# Rattus norvegicus Potassium channel tetramerization domain containing 12 (Kctd12)

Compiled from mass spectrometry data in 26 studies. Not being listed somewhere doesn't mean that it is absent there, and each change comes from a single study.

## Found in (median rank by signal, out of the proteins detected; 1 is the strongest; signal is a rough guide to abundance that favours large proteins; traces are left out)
* lung [no. 430 of 7600 (2 studies, 390 to 470)]
* NR8383 cells [no. 520 of 6000 (1 study)]
* biotube graft [no. 270 of 1600 (1 study)]
* bone marrow mesenchymal stromal cells [no. 580 of 7300 (1 study)]
* cochlea [no. 390 of 2000 (1 study)]
* glomerulus [no. 910 of 6200 (1 study)]
* spinal cord [no. 1000 of 6700 (2 studies, 300 to 1800)]
* cerebellum molecular layer [no. 990 of 5100 (1 study)]
* skeletal muscle [no. 870 of 3400 (1 study)]
* trigeminal ganglion [no. 1100 of 4800 (1 study)]
* visual cortex [no. 740 of 1900 (1 study)]
* frontal cortex [no. 1200 of 4800 (1 study)]
* heart [no. 1200 of 4600 (3 studies, 1100 to 1800)]
* kidney [no. 1500 of 6200 (2 studies, 1300 to 1600)]
* neurointermediate lobe of pituitary [no. 1600 of 7000 (1 study)]
* testis [no. 1400 of 4400 (2 studies, 1000 to 1800)]
* cerebellar white matter [no. 1600 of 4900 (1 study)]
* cardiomyocyte-neuron co-culture [no. 1200 of 2500 (1 study)]
* kidney tubules [no. 2000 of 5900 (1 study)]
* PC12 cells [no. 1700 of 3900 (1 study)]
* submandibular gland [no. 1900 of 4700 (1 study)]
* INS-1E cells [no. 2900 of 10000 (1 study)]
* heart left ventricle [no. 1800 of 3300 (1 study)]
* cardiomyocytes [no. 2600 of 4000 (1 study)]
* atrial cardiomyocytes [no. 2800 of 4400 (1 study)]

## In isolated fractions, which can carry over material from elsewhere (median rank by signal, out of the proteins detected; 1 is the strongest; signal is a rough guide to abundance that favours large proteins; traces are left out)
* INS-1E cells, cytoplasm [no. 1700 of 6800 (1 study)]

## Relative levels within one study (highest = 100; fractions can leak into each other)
* lung 100, skeletal muscle 40, testis 32, kidney 27
* microvascular fragment spheroids 100, angiotumoroids 35
* fractions of INS-1E cells: cytoplasm 100, whole 48, membranes 24, nucleus 23

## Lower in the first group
* angiotumoroids of primary rat breast tumor cells co-cultured with adipose-derived microvascular fragments in low-attachment culture vs spheroids of rat adipose-derived microvascular fragments grown in low-attachment culture | angiotumoroid (tumor cells plus microvascular fragments) vs microvascular fragment spheroid | 2.8x (n=4)

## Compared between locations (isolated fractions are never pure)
* Rattus norvegicus | brain vs liver | 3.6x higher (n=3)
* Rattus norvegicus INS-1E cells | cytoplasm vs total lysate | 1.6x higher (n=3)
* Rattus norvegicus INS-1E cells | membrane fraction vs total lysate | 2.4x lower (n=3)
* Rattus norvegicus INS-1E cells | nucleus vs total lysate | 2x lower (n=3)
* Rattus norvegicus | tubules vs glomeruli, after ex vivo perifusion | 3.9x lower (n=3)
* Rattus norvegicus | lung vs kidney | 3.4x higher (n=4)
* Rattus norvegicus | leg muscle vs kidney | 1.6x higher (n=4)